# PaDBS1R1-resistant versus sensitive Klebsiella pneumoniae, both grown with the antimicrobial peptide

Two Klebsiella pneumoniae strains were each grown in LB broth containing 5.8 µmol/L of the antimicrobial peptide PaDBS1R1 and compared by label-free proteomics. One strain is resistant to the peptide and the other is sensitive to it. The comparison highlights proteins that may contribute to resistance under the same peptide exposure.

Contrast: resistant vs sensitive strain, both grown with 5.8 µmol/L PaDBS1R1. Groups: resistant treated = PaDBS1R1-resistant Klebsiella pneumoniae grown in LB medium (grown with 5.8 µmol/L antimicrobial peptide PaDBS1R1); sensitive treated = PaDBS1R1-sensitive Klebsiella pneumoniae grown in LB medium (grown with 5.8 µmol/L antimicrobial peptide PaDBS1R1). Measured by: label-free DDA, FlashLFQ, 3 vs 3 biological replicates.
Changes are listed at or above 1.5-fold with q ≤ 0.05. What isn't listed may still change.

Of 1697 proteins tested, 140 were higher and 132 lower in “resistant treated” than in “sensitive treated”.

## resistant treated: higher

| Gene | Accession | Name | Factor | Same direction in |
| --- | --- | --- | --- | --- |
| KPN_04513 | A6TH34 | Putative polysaccharide deacetylase | 69× | 3/3 |
| KPN_02088 | A6TA95 | Putative ABC transporter periplasmic binding protein | 34× | 3/3 |
| KPN_04471 | A6TGZ2 | Putative fimbrial-like protein | 24× | 3/3 |
| KPN_03892 | A6TFE5 | Cyclic di-GMP-binding protein | 23× | 3/3 |
| KPN_04514 | A6TH35 | PgaA membrane beta barrel domain-containing protein | 20× | 3/3 |
| KPN_01491 | A6T8K2 | Putative oxidoreductase, aldo/keto reductase family | 18× | 3/3 |
| argT | A6TBZ6 | Lysine-, arginine-, ornithine-binding periplasmic protein | 15× | 3/3 |
| leuO | A6T4M0 | Leucine transcriptional activator | 12× | 3/3 |
| KPN_00419 | A6T5K0 | Arc family DNA-binding protein | 11× | 3/3 |
| KPN_00274 | A6T556 | VOC domain-containing protein | 10× | 3/3 |
| xylF | A6TFI2 | D-xylose transport protein (ABC superfamily, peri_bind) | 10× | 3/3 |
| KPN_03534 | A6TEE5 | Periplasmic protein | 9.9× | 3/3 |
| KPN_04516 | A6TH37 | HTH luxR-type domain-containing protein | 9.6× | 3/3 |
| spy | A6T7T8 | Periplasmic protein | 9.5× | 3/3 |
| gltI | A6T6B0 | Glutamate/aspartate periplasmic binding protein | 9.4× | 3/3 |
| KPN_01327 | A6T838 | Hcp family type VI secretion system effector | 8.9× | 3/3 |
| KPN_00520 | A6T5U9 | Putative periplasmic binding protein | 8.7× | 3/3 |
| KPN_04721 | A6THN7 | Puative beta-1,4-xylosidase XynB | 8.5× | 3/3 |
| aldB | A6TCS6 | Aldehyde dehydrogenase B (Lactaldehyde dehydrogenase) | 8.5× | 3/3 |
| paaZ | A6T8H9 | Phenylacetic acid degradation protein putative aldehyde dehydrogenase | 8.2× | 3/3 |
| KPN_04016 | A6TFR7 | Putative glycoside hydrolase, family 4 | 8.2× | 3/3 |
| hutH | A6T6L1 | Histidine ammonia-lyase | 7.3× | 3/3 |
| KPN_00560 | A6T5Y9 | Putative secretion protein HlyD | 6.5× | 3/3 |
| hutU | A6T6L0 | Urocanate hydratase | 6.4× | 3/3 |
| astB | A6T8K6 | N-succinylarginine dihydrolase | 6.2× | 3/3 |
| KPN_01757 | A6T9B7 | Putative NADH:flavin oxidoreductase/NADH oxidase | 6.2× | 3/3 |
| KPN_01152 | A6T7L4 | Putative catalase | 6.2× | 3/3 |
| KPN_04773 | A6THT5 | Putative porin | 6.1× | 3/3 |
| gabD | A6T538 | Succinate-semialdehyde dehydrogenase I, NADP-dependent | 6× | 3/3 |
| fucI | A6TD83 | L-fucose isomerase | 6× | 3/3 |
| csiD | A6T540 | Glutarate 2-hydroxylase | 5.6× | 3/3 |
| cysP | A6TC62 | Thiosulfate binding protein | 5.3× | 3/3 |
| KPN_00524 | A6T5V3 | Putative bacterial extracellular solute-binding protein, family 3 | 5× | 3/3 |
| putP | A6T7A6 | Sodium/proline symporter | 5× | 3/3 |
| glnH | A6T6Q5 | Glutamine ABC transporter periplasmic-binding protein | 4.9× | 3/3 |
| KPN_02456 | A6TBA3 | Oxidored_molyb domain-containing protein | 4.8× | 3/3 |
| KPN_01490 | A6T8K1 | Putative transcriptional regulator (LysR family) | 4.7× | 3/3 |
| KPN_03890 | A6TFE3 | Cellulose synthase operon protein D | 4.6× | 3/3 |
| KPN_01494 | A6T8K5 | Arginine N-succinyltransferase | 4.6× | 3/3 |
| zraP | A6TGQ9 | Zinc resistance-associated protein | 4.4× | 3/3 |
| cybC | A6THE9 | Cytochrome b(562) | 4.4× | 3/3 |
| KPN_03894 | A6TFE7 | Putative ATPase involved in chromosome partitioning | 4.4× | 3/3 |
| arnD | A6TF97 | Probable 4-deoxy-4-formamido-L-arabinose-phosphoundecaprenol deformylase ArnD | 4.3× | 3/3 |
| argD | A6T8K4 | Acetylornithine/succinyldiaminopimelate aminotransferase | 4.3× | 3/3 |
| KPN_00129 | A6T4R8 | Lipoprotein | 4.2× | 3/3 |
| proX | A6TCU5 | Glycine/betaine/proline transport protein (ABC superfamily, peri_bind) | 4.2× | 3/3 |
| KPN_03856 | A6TFA9 | Putative Mg/Co/Ni transporter MgtE | 4.2× | 3/3 |
| arnA | A6TF98 | Bifunctional polymyxin resistance protein ArnA | 4.1× | 3/3 |
| astE | A6T8K7 | Succinylglutamate desuccinylase | 4.1× | 3/3 |
| KPN_00523 | A6T5V2 | Aminobenzoyl-glutamate utilization protein | 4× | 3/3 |
| glnP | A6T6Q4 | Glutamine ABC transporter permease component | 4× | 3/3 |
| sitA | A6TD08 | Iron transporter: fur regulated | 4× | 3/3 |
| dppA | A6TFF2 | Dipeptide transport protein | 3.9× | 3/3 |
| oppA | A6TAK4 | Oligopeptide transport protein (ABC superfamily, peri_bind) | 3.9× | 3/3 |
| KPN_00072 | A6T4L1 | Transcriptional regulator, LysR family | 3.9× | 3/3 |
| hutI | A6T6K7 | Imidazolonepropionase | 3.7× | 3/3 |
| hisJ | A6TBZ5 | Histidine transport protein (ABC superfamily, peri_bind) | 3.6× | 3/3 |
| modA | A6T6J2 | Molybdate transport protein (ABC superfamily, peri_bind) | 3.6× | 3/3 |
| carA | A6T4H9 | Carbamoyl-phosphate synthase small chain | 3.6× | 3/3 |
| carB | A6T4I0 | Carbamoyl-phosphate synthase large chain | 3.6× | 3/3 |
| ydcT | A6T9T7 | Putative ABC transporter ATP-binding protein | 3.5× | 3/3 |
| lpxL | A6T5S5 | Lipid A biosynthesis lauroyltransferase | 3.5× | 3/3 |
| mglB | A6TBN5 | Galactose transport protein (ABC superfamily, peri_bind) | 3.4× | 3/3 |
| cpxP | A6TGB6 | Periplasmic repressor of cpx regulon by interaction with CpxA | 3.4× | 3/3 |
| KPN_01012 | A6T776 | Putative aldehyde dehydrogenase | 3.4× | 3/3 |
| KPN_04753 | A6THR5 | Putative LACI-type transcriptional regulator | 3.4× | 3/3 |
| fucO | A6TD80 | L-1,2-propanediol oxidoreductase | 3.3× | 3/3 |
| acs | A6TGZ9 | Acetyl-coenzyme A synthetase | 3.2× | 3/3 |
| KPN_03891 | A6TFE4 | Putative cellulose synthase | 3.1× | 3/3 |
| dppD | A6TFE9 | Dipeptide transport protein (ABC superfamily, atp_bind) | 3.1× | 3/3 |
| lolA | A6T6Y8 | Outer-membrane lipoprotein carrier protein | 3× | 3/3 |
| KPN_03083 | A6TD13 | Putative transcriptional regulator LYSR-type | 3× | 3/3 |
| KPN_00559 | A6T5Y8 | Mg2+ transport ATPase, P-type 1 | 3× | 3/3 |
| KPN_01159 | A6T7M1 | EAL domain-containing protein | 2.9× | 3/3 |
| hisP | A6TBZ2 | ATP-binding component of histidine transport | 2.9× | 3/3 |
| ppiA | A6TF02 | Peptidyl-prolyl cis-trans isomerase | 2.9× | 3/3 |
| hutG | A6T6K8 | Formimidoylglutamase | 2.9× | 3/3 |
| yiaC | A6TFG0 | Putative acetyltransferase | 2.9× | 3/3 |
| KPN_02173 | A6TAI0 | Putative translation initiation inhibitor | 2.9× | 3/3 |
| rbsB | A6TG55 | D-ribose periplasmic binding protein | 2.8× | 3/3 |
| dadA | A6TAW4 | D-amino acid dehydrogenase | 2.8× | 3/3 |
| arnB | A6TFA0 | UDP-4-amino-4-deoxy-L-arabinose--oxoglutarate aminotransferase | 2.7× | 3/3 |
| bglA | A6TDQ6 | 6-phospho-beta-glucosidase A | 2.7× | 3/3 |
| arnC | A6TF99 | Undecaprenyl-phosphate 4-deoxy-4-formamido-L-arabinose transferase | 2.7× | 3/3 |
| malT | A6TF41 | HTH-type transcriptional regulator MalT | 2.7× | 3/3 |
| zur | A6TGV5 | Transcriptional repressor of Zn transport system | 2.7× | 3/3 |
| KPN_00782 | A6T6J7 | Diguanylate phosphodiesterase | 2.7× | 3/3 |
| dsbG | A6T678 | Thiol:disulfide interchange protein | 2.7× | 3/3 |
| KPN_01919 | A6T9S9 | Putative NAD-dependent aldehyde dehydrogenases | 2.6× | 3/3 |
| cysN | A6TD43 | Sulfate adenylyltransferase subunit 1 | 2.6× | 3/3 |
| stpA | A6TCT3 | DNA-binding protein | 2.6× | 3/3 |
| yliJ | A6T6T5 | Putative glutathione S-transferase | 2.5× | 3/3 |
| hpaE | A6THU9 | 4-hydroxyphenylacetate catabolism | 2.5× | 3/3 |
| KPN_01492 | A6T8K3 | Glutamate dehydrogenase | 2.5× | 3/3 |
| aroH | A6TAG9 | Phospho-2-dehydro-3-deoxyheptonate aldolase | 2.5× | 3/3 |
| putA | A6T7A5 | Bifunctional protein PutA | 2.4× | 3/3 |
| KPN_01365 | A6T876 | Aminotransferase | 2.4× | 3/3 |
| KPN_02439 | A6TB88 | Putative sodium:hydrogen antiporter | 2.4× | 3/3 |
| KPN_01596 | A6T8V6 | Heat shock protein | 2.4× | 3/3 |
| KPN_02997 | A6TCT2 | Asp_Arg_Hydrox domain-containing protein | 2.3× | 3/3 |
| KPN_01588 | A6T8U8 | Universal stress protein | 2.3× | 3/3 |
| phoP | A6T7J8 | Response regulator in two-component regulatory system with PhoQ, regulates gene expression at low | 2.3× | 3/3 |
| KPN_01802 | A6T9G2 | Putative pyridoxal-dependent decarboxylase | 2.2× | 3/3 |
| KPN_00331 | A6T5B2 | Uncharacterized protein conserved in bacteria | 2.2× | 3/3 |
| KPN_01803 | A6T9G3 | 8-amino-7-oxononanoate synthase | 2.2× | 3/3 |
| lrhA | A6TBX5 | NADH dehydrogenase transcriptional regulator, LysR family modulates SprE(RssB) activity | 2.2× | 3/3 |
| dsbA | A6TG65 | Thiol:disulfide interchange protein | 2.2× | 3/3 |
| KPN_01320 | A6T831 | Putative metal-dependent phosphohydrolase, HD subdomain | 2.1× | 3/3 |
| cysA | A6TC59 | Sulfate/thiosulfate import ATP-binding protein CysA | 2.1× | 3/3 |
| KPN_01773 | A6T9D3 | Putative aspartate-semialdehyde dehydrogenase | 2.1× | 3/3 |
| KPN_00561 | A6T5Z0 | Efflux pump membrane transporter | 2× | 3/3 |
| KPN_00582 | A6T611 | Putative ABC transport system periplasmic binding protein | 2× | 3/3 |
| pstS | A6TG32 | Phosphate-binding protein PstS | 1.9× | 3/3 |
| cysJ | A6TD49 | Sulfite reductase [NADPH] flavoprotein alpha-component | 1.9× | 3/3 |
| cbiK | A6TDB7 | Sirohydrochlorin cobaltochelatase | 1.9× | 3/3 |
| celF | A6T7U6 | Phospho-beta-glucosidase, NAD(P)-binding (Cellobiose-6-phosphate hydrolase) | 1.9× | 3/3 |
| garD | A6TEF1 | Galactarate dehydratase (L-threo-forming) | 1.9× | 3/3 |
| pepQ | A6TGM5 | Xaa-Pro dipeptidase | 1.8× | 3/3 |
| sthA | A6TGE6 | Soluble pyridine nucleotide transhydrogenase | 1.8× | 3/3 |
| gmk | A6TFP7 | Guanylate kinase | 1.8× | 3/3 |
| fumA | A6T8M6 | Fumarate hydratase class I | 1.8× | 3/3 |
| degP | A6T4W5 | Periplasmic serine endoprotease DegP-like | 1.8× | 3/3 |
| sapF | A6T7Z9 | Peptide transport protein (ABC superfamily, atp_bind) | 1.7× | 3/3 |
| KPN_02014 | A6TA21 | Carbonic anhydrase | 1.7× | 3/3 |
| folE | A6TBN8 | GTP cyclohydrolase 1 | 1.7× | 3/3 |
| cysB | A6T7Y3 | Transcriptional regulator for cysteine regulon | 1.7× | 3/3 |
| ybiV | A6T6S1 | Conserved protein, phophatase-like domain | 1.7× | 3/3 |
| ybeB | A6T698 | Ribosomal silencing factor RsfS | 1.7× | 3/3 |
| btuE | A6TAH4 | Thioredoxin/glutathione peroxidase BtuE | 1.7× | 3/3 |
| solA | A6T7D3 | N-methyl-L-tryptophan oxidase | 1.7× | 3/3 |
| cysI | A6TD48 | Sulfite reductase [NADPH] hemoprotein beta-component | 1.6× | 3/3 |
| ldhA | A6T8G0 | D-lactate dehydrogenase | 1.6× | 3/3 |
| ugd | A6TBE0 | UDP-glucose 6-dehydrogenase | 1.6× | 3/3 |
| yebR | A6TB03 | GAF domain-containing protein | 1.6× | 3/3 |
| infA | A6T6Y1 | Translation initiation factor IF-1 | 1.6× | 3/3 |
| sucB | A6T6F5 | Dihydrolipoyllysine-residue succinyltransferase component of 2-oxoglutarate dehydrogenase complex | 1.6× | 3/3 |
| dksA | A6T4T4 | RNA polymerase-binding transcription factor DksA | 1.5× | 3/3 |
| fabD | A6T7F2 | Malonyl CoA-acyl carrier protein transacylase | 1.5× | 3/3 |
| ompR | A6TF28 | Osmolarity response regulator | 1.5× | 3/3 |
| bcp | A6TCA3 | Bacterioferritin comigratory protein | 1.5× | 3/3 |

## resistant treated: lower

| Symbol | Protein id | Description | Factor | Same direction in |
| --- | --- | --- | --- | --- |
| dhaB2 | A6TE99 | Glycerol dehydratase | 12× | 3/3 |
| KPN_03294 | A6TDM1 | Putative fimbrial protein | 11× | 3/3 |
| dhaB3 | A6TE98 | Glycerol dehydratase | 8.2× | 3/3 |
| fimA | A6TDL4 | Major type 1 subunit fimbrin (Pilin) | 7.3× | 3/3 |
| dhaD | A6TEA5 | Putative glycerol dehydrogenase | 6.6× | 3/3 |
| dhaB1 | A6TEA0 | Glycerol dehydratase | 6× | 3/3 |
| yejM | A6TBS2 | Putative phopshatase/sulphatase | 5.8× | 3/3 |
| fimF | A6TDL8 | Fimbrial morphology | 5.3× | 3/3 |
| KPN_04820 | A6THY2 | Permease IIC component | 5× | 3/3 |
| fimI | A6TDL5 | Fimbrial protein | 5× | 3/3 |
| KPN_01905 | A6T9R5 | Putative transcriptional regulator (LysR family) | 4.9× | 3/3 |
| orfZ | A6TE97 | Glycerol dehyrdratase activator | 4.8× | 3/3 |
| yciD | A6T7W0 | Outer membrane protein W colicin S4 receptor putative transport protein | 4.4× | 3/3 |
| yjiY | A6THT8 | Carbon starvation protein | 4.3× | 3/3 |
| tdcC | A6TAU9 | Threonine/serine transporter TdcC | 4.3× | 3/3 |
| hfq | A6TH87 | RNA-binding protein Hfq | 4.2× | 3/3 |
| KPN_01746 | A6T9A6 | Putative PTS family enzyme II component, possibly ascorbate-specific | 4.1× | 3/3 |
| fimC | A6TDL6 | Periplasmic chaperone | 4.1× | 3/3 |
| dhaL | A6TEA7 | Putative dihydroxyacetone kinase, C-terminal domain | 4× | 3/3 |
| fimG | A6TDL9 | Fimbrial morphology | 3.9× | 3/3 |
| orfY | A6TEA1 | Heme-binding protein | 3.9× | 3/3 |
| yfeC | A6TC41 | Putative negative regulator | 3.8× | 3/3 |
| hycF | A6TCY7 | Hydrogenase 4 Fe-S subunit | 3.8× | 3/3 |
| tdcD | A6TAU8 | Propionate kinase | 3.8× | 3/3 |
| KPN_02090 | A6TA97 | Formate dehydrogenase H, selenopolypeptide subunit | 3.6× | 3/3 |
| dhaK | A6TEA9 | Putative dihydroxyacetone kinase, N-terminal domain | 3.6× | 3/3 |
| gatY | A6TEF4 | D-tagatose-1,6-bisphosphate aldolase subunit GatY | 3.6× | 3/3 |
| wecC | A6TGH5 | UDP-N-acetyl-D-mannosamine dehydrogenase | 3.5× | 3/3 |
| KPN_00998 | A6T763 | Putative glycosyl transferase, group I | 3.5× | 3/3 |
| hycE | A6TCY8 | Hydrogenase 3, large subunit (Part of FHL complex) | 3.4× | 3/3 |
| cadA | A6T5S9 | Lysine decarboxylase 1 | 3.4× | 3/3 |
| treB | A6THG9 | PTS family enzyme IIBC, trehalose(Maltose)-specific | 3.4× | 3/3 |
| hycB | A6TCZ1 | Hydrogenase-3, Fe-S subunit (Part of FHL complex) | 3.3× | 3/3 |
| glpQ | A6TBU1 | Glycerophosphodiester phosphodiesterase, periplasmic | 3.3× | 3/3 |
| iolE | A6THJ4 | Inosose dehydratase | 3.2× | 3/3 |
| hycG | A6TCY6 | Oxidored_q6 domain-containing protein | 3.2× | 3/3 |
| nupC | A6TC39 | Nucleoside permease | 3.2× | 3/3 |
| ynfE | A6T8U0 | Putative dimethyl sulfoxide reductase, major subunit | 3.1× | 3/3 |
| glpT | A6TBU2 | sn-glycerol-3-phosphate permease | 3× | 3/3 |
| KPN_00892 | A6T6V7 | Putative signal transduction histidine kinase | 2.9× | 3/3 |
| tktB | A6TC88 | Transketolase | 2.9× | 3/3 |
| KPN_01680 | A6T940 | PTS family enzyme IIA/ FPr | 2.9× | 3/3 |
| fsa | A6TGD7 | Fructose-6-phosphate aldolase | 2.9× | 3/3 |
| KPN_02822 | A6TCB1 | Putative glycoside hydrolase, family 1 | 2.9× | 3/3 |
| dhaM | A6TEA8 | Putative PTS hybrid protein | 2.8× | 3/3 |
| hypD | A6TCZ6 | Hydrogenase maturation factor | 2.7× | 3/3 |
| KPN_01743 | A6T9A3 | PTS family enzyme IIA/ enzyme IIBC | 2.7× | 3/3 |
| eutB | A6TC73 | Ethanolamine ammonia-lyase, heavy chain | 2.6× | 3/3 |
| ydhA | A6T9Y7 | MliC domain-containing protein | 2.6× | 3/3 |
| KPN_01744 | A6T9A4 | D-allulose-6-phosphate 3-epimerase | 2.6× | 3/3 |
| fhlA | A6TCZ8 | Formate hydrogen-lyase transcriptional activator | 2.6× | 3/3 |
| eutI | A6TC81 | Phosphate acetyltransferase | 2.5× | 3/3 |
| ybhG | A6T6N8 | HlyD_D23 domain-containing protein | 2.5× | 3/3 |
| hydN | A6TCX9 | Electron transport protein (Formate to hydrogen), Fe-S center | 2.5× | 3/3 |
| proP | A6TH24 | Low-affinity transport system proline permease II | 2.5× | 3/3 |
| yggG | A6TDT4 | Peptidase_M48 domain-containing protein | 2.5× | 3/3 |
| KPN_04836 | A6THZ5 | Nucleoside permease | 2.4× | 3/3 |
| KPN_04807 | A6THW9 | Putative glucosamine-fructose-6-phosphate aminotransferase | 2.4× | 3/3 |
| clpA | A6T6Y0 | ATP-binding component of serine protease | 2.3× | 3/3 |
| cdd | A6TBN1 | Cytidine deaminase | 2.3× | 3/3 |
| dmsA | A6T6Z1 | Anaerobic dimethyl sulfoxide (DMSO) reductase, subunit A | 2.3× | 3/3 |
| KPN_04772 | A6THT4 | Putative aldehyde dehydrogenase | 2.3× | 3/3 |
| KPN_04669 | A6THI6 | AP_endonuc_2 domain-containing protein | 2.3× | 3/3 |
| eutC | A6TC72 | Ethanolamine ammonia-lyase light chain | 2.3× | 3/3 |
| KPN_04676 | A6THJ3 | Putative epimerase/isomerase | 2.3× | 3/3 |
| KPN_04673 | A6THJ0 | Putative carbohydrate kinase | 2.3× | 3/3 |
| glpA | A6TBU3 | Glycerol-3-phosphate dehydrogenase | 2.3× | 3/3 |
| tsx | A6T5E4 | Nucleoside channel receptor of phage T6 and colicin K | 2.3× | 3/3 |
| gltS | A6TFR3 | Sodium/glutamate symporter | 2.3× | 3/3 |
| dsbB | A6TAW8 | Disulfide bond formation protein B | 2.2× | 3/3 |
| treC | A6THG8 | Trehalase 6-P hydrolase | 2.2× | 3/3 |
| hns | A6TAK8 | DNA-binding protein | 2.2× | 3/3 |
| emrA | A6TCU9 | Multidrug resistance secretion protein | 2.2× | 3/3 |
| KPN_04674 | A6THJ1 | Putative acetolactate synthase large subunit | 2.2× | 3/3 |
| katE | A6T7U8 | Catalase | 2.2× | 3/3 |
| KPN_04803 | A6THW5 | Putative PTS permease | 2.1× | 3/3 |
| dsdA | A6TFY0 | D-serine dehydratase | 2.1× | 3/3 |
| ackA | A6TBY3 | Acetate kinase | 2.1× | 3/3 |
| yggE | A6TDS7 | Putative actin | 2.1× | 3/3 |
| ybeL | A6T6A4 | Putative alpha helical protein | 2.1× | 3/3 |
| KPN_00488 | A6T5R7 | 5-hydroxyisourate hydrolase | 2.1× | 3/3 |
| lpp | A6TAE1 | Murein lipoprotein | 2.1× | 3/3 |
| dhaT | A6TEA2 | 1,3-propanediol oxidoreductase | 2.1× | 3/3 |
| ybaY | A6T5J7 | Glycoprotein/polysaccharide metabolism | 2.1× | 3/3 |
| frdB | A6TH72 | Succinate dehydrogenase iron-sulfur subunit | 2.1× | 3/3 |
| udp | A6TGL1 | Uridine phosphorylase | 2× | 3/3 |
| KPN_04670 | A6THI7 | Putative aldehyde dehydrogenase | 2× | 3/3 |
| KPN_04805 | A6THW7 | Putative PTS permease | 2× | 3/3 |
| deaD | A6TEI1 | ATP-dependent RNA helicase DeaD | 2× | 3/3 |
| yhdA | A6TER8 | RNase E specificity factor CsrD | 2× | 3/3 |
| deoA | A6THZ7 | Thymidine phosphorylase | 2× | 3/3 |
| lepB | A6TCI2 | Signal peptidase I | 2× | 3/3 |
| cbpA | A6TH30 | Curved DNA-binding protein | 2× | 3/3 |
| deoD | A6THZ9 | Purine nucleoside phosphorylase DeoD-type | 2× | 3/3 |
| yfeD | A6TC42 | Putative negative regulator | 2× | 3/3 |
| nqrF | A6T526 | Na(+)-translocating NADH-quinone reductase subunit F | 2× | 3/3 |
| ygaU | A6T985 | Putative LysM domain | 2× | 3/3 |
| nqrA | A6T521 | Na(+)-translocating NADH-quinone reductase subunit A | 1.9× | 3/3 |
| uxuA | A6TBQ1 | Mannonate dehydratase | 1.9× | 3/3 |
| KPN_04085 | A6TFY4 | Putative glycoside hydrolase, family 4 | 1.9× | 3/3 |
| deoB | A6THZ8 | Phosphopentomutase | 1.9× | 3/3 |
| KPN_01753 | A6T9B3 | Putative ABC-type spermidine/putrescine transport systems | 1.9× | 3/3 |
| iolG | A6THJ2 | Inositol 2-dehydrogenase | 1.9× | 3/3 |
| phoC | A6T7R8 | Acid phosphatase | 1.9× | 3/3 |
| poxB | A6T6W9 | Pyruvate dehydrogenase | 1.8× | 3/3 |
| KPN_04751 | A6THR3 | Paral putative membrane protein | 1.8× | 3/3 |
| ybdQ | A6T681 | Usp domain-containing protein | 1.8× | 3/3 |
| hemX | A6TGI6 | Uroporphyrinogen III methylase | 1.8× | 3/3 |
| dkgA | A6TE07 | 2,5-diketo-D-gluconate reductase A | 1.8× | 3/3 |
| nrdD | A6THG3 | Anaerobic ribonucleoside-triphosphate reductase | 1.8× | 3/3 |
| ptsG | A6T7G1 | PTS family enzyme IIC/enzyme IIB | 1.8× | 3/3 |
| yjgQ | A6THI4 | Putative transmembrane protein, transport | 1.8× | 3/3 |
| yhbL | A6TEM7 | Glyoxalase | 1.8× | 3/3 |
| osmE | A6T7U1 | Activator of ntrL protein | 1.7× | 3/3 |
| yjiM | A6THS7 | Putative 2-hydroxyglutaryl-CoA dehydratase | 1.7× | 3/3 |
| cpdB | A6THC4 | 2',3'-cyclic nucleotide 2'-phosphodiesterase/3'-nucleotidase bifunctional periplasmic protein | 1.7× | 3/3 |
| katG | A6T9H9 | Catalase-peroxidase | 1.7× | 3/3 |
| frdA | A6TH73 | Fumarate reductase flavoprotein subunit | 1.7× | 3/3 |
| gntR | A6TF55 | Regulator of gluconate (Gnt) operon | 1.7× | 3/3 |
| yqjD | A6TED7 | Uncharacterized protein | 1.7× | 3/3 |
| clpX | A6T5I1 | ATP-dependent Clp protease ATP-binding subunit ClpX | 1.7× | 3/3 |
| KPN_00381 | A6T5G2 | Oxidoreductase | 1.7× | 3/3 |
| ynhG | A6TAE2 | Putative ATP synthase subunit | 1.6× | 3/3 |
| narL | A6TAM2 | Pleiotrophic regulation of anaerobic respiration | 1.6× | 3/3 |
| yeaD | A6T7Q8 | Putative glucose-6-phosphate 1-epimerase | 1.6× | 3/3 |
| grcA | A6TCJ1 | Autonomous glycyl radical cofactor | 1.6× | 3/3 |
| yfeX | A6TC63 | Uncharacterized protein | 1.6× | 3/3 |
| queC | A6T5I7 | 7-cyano-7-deazaguanine synthase | 1.6× | 3/3 |
| prlA | A6TEV2 | Protein translocase subunit SecY | 1.6× | 3/3 |
| KPN_02441 | A6TB90 | Putative dehydrogenase | 1.6× | 3/3 |
| cydA | A6T6F8 | Cytochrome d terminal oxidase, polypeptide subunit I | 1.5× | 3/3 |
| ymbA | A6T746 | ABC_trans_aux domain-containing protein | 1.5× | 3/3 |

The resistant strain has more of a putative polysaccharide deacetylase and a PgaA-like outer membrane protein, which resemble the machinery for the biofilm polysaccharide poly-N-acetylglucosamine. It also has more of a cyclic di-GMP-binding protein, consistent with a shift toward a biofilm-like state. Type 1 fimbrial proteins (FimA, FimC, FimF, FimG, FimI) and glycerol dehydratase subunits are lower in the resistant strain. Because these are different strains, some differences may reflect their separate histories rather than resistance itself.